## Dmel\CG16953 (GH12359p) in Drosophila melanogaster

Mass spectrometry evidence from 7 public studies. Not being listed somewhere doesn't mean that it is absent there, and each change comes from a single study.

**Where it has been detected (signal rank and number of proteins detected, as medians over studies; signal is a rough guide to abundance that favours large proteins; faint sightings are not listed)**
prepupa  rank 3200 of 6900 (1 study)
head  rank 3200 of 5800 (2 studies, 2800 to 3600)
S2R+ cells  rank 2900 of 4200 (1 study)
larva  rank 3400 of 5000 (1 study)

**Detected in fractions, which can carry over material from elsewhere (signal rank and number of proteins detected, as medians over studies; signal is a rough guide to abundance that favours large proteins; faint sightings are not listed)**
S2 cells, lipid droplets  rank 1200 of 4100 (1 study)

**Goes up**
fat body of third instar Drosophila melanogaster larvae | POLγ exonuclease-deficient mtDNA mutator vs tamas wild-type control | 2.3-fold (n=4)
Drosophila S2R+ cells | Fl(2)d knockdown vs lacZ control knockdown | 1.9-fold (n=4)

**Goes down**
dissected guts of adult male Drosophila melanogaster | P. entomophila infection (16 h) vs uninfected | 1.8-fold (n=5)
dissected guts of adult female Drosophila melanogaster | P. entomophila infection (16 h) vs uninfected | 2-fold (n=5)
whole third instar Drosophila melanogaster larvae | heterozygous atg2 mutation vs mtDNA mutator alone | 1.6-fold (n=4)